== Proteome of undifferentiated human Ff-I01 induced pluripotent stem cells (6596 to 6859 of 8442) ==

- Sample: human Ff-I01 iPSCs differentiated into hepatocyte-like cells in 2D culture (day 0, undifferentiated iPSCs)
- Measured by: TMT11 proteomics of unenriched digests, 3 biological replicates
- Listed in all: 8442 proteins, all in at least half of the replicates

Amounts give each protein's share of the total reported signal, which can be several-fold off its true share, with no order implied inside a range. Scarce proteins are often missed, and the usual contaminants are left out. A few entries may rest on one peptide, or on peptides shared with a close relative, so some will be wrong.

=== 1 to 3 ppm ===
ABCB10; ABL2; ABR; ACVR2A; ADAMTS12; ADAMTS7; ADCY6; AGFG2; AGPAT2; AGT; AGXT2; AIRIM; AMBRA1; AMOTL1; AMOTL2; ANKRD10; ANOS1; ANTXR1; AP4E1; ASB6; ATG13; B1AN89; BBS1; BCOR; BCORL1; BHMT; BRF1; C9orf40; C9orf72.
CASP7; CCDC28A; CCDC28B; CCND2; CD151; CDK11A; CENPX; CEP250; CFB; CHIC2; CLCN6; CLIC6; CLK1; COA5; COX18; CPT1A; CTDNEP1; CTNNBIP1; DAB1; DALRD3; DCBLD2; DENND6A; DESI1; DIP2A; DMXL2; DOP1B; DTD1; EEPD1; ELF1.
ELOVL1; ENGASE; ENO3; EOMES; EPG5; ERO1B; ETFRF1; FAM3A; FAR2; FBXO11; FBXW8; FGFR1OP2; FKBPL; FOXJ3; FOXO1; FOXP4; FURIN; FXYD6; GALNT16; GLMP; GPD1L; GPRC5C; HAS2; HS1BP3; IBTK; ICA1; ICE2; IDUA; IFT52.
IREB2; ITPKA; KANSL1; KCTD1; KCTD2; KCTD6; KDM6B; KIAA0100; KIAA1147; KIAA1324L; KLB; KLHL22; KLHL25; KLHL36; LIN37; LRRC3; LXN; LYRM1; MAN2A2; MAP4K2; MAP4K5; MAP9; MCF2L; MED13; MED13L; MED26; MELTF; METTL18; MFAP3.
MIER3; MLLT11; MON1B; MPDU1; MRTFB; MST1; MTERF1; MTM1; MUTYH; MYO5C; MYO6; NAB1; NADK; NATD1; NBEAL2; NCEH1; NDUFAF5; NEFL; NEURL4; NHS; NOTCH1; NPAT; NPRL3; NR3C1; NSUN7; P4HTM; PACC1; PALM; PANK3.
PAX6; PCBD1; PDE3B; PGS1; PIGG; PIK3C2B; PIK3CA; PITPNM1; PITX2; PLCXD1; PLEKHB2; PLXDC2; PNMA2; PNPLA2; POC1B-GALNT4; POLR3K; POTEI; PPP1R14B; PPP1R16A; PRDM10; PRKRIR; PROSER2; PSEN1; PTAR1; PTPRD; PYROXD2; R3HDM2; RAB11FIP2; RAB34.
RAP2A; RAPH1; RBM23; REPIN1; RHBDD1; RICTOR; RLF; RNF170; RNF5; ROBO2; RPS6KB1; SAP30L; SEC61G; SERPINF1; SFXN4; SGO1; SH3GL3; SHKBP1; SIRPA; SLC11A2; SLC25A44; SLC27A6; SLC2A8; SLC30A6; SLC39A11; SNRNP48; SNX14; SPRYD7; ST3GAL2.
STXBP6; SYN3; SYTL5; TACC1; TADA3; TAOK3; TAPT1; TCEAL2; TET1; THBS1; TINF2; TMEM128; TMEM141; TMEM177; TMEM219; TMEM41A; TMEM9; TMX4; TPCN1; TRAF7; TRIM14; TRIM22; TRIM39; TRIM68; TRPM7; TRPV4; TSKU; TSPAN9; TTC14.
TTC7B; TTL; TUBGCP5; TXNDC16; UBE3B; UBE3D; UBR3; UGT2B11; UGT2B7; UGT8; ULK1; ULK3; UQCC6; VMP1; WDR19; WDR35; WFDC2; XPNPEP2; YIF1B; ZBTB34; ZDHHC7; ZFAND6; ZNF131; ZNF148; ZNF286A; ZNF444; ZNF512B; ZNF574; ZNHIT3.
ZRSR2; ZSCAN18; ZZEF1.